# Danio rerio si:ch211-212c13.10, Alpha-2-macroglobulin isoform X2

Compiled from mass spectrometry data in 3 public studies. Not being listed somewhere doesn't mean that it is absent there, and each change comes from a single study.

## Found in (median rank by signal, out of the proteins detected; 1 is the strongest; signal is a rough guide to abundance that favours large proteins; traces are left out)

- heart  #420 of 1200 (1 study)
- embryo  #980 of 1500 (1 study)
- larval trunk  #2300 of 5700 (1 study)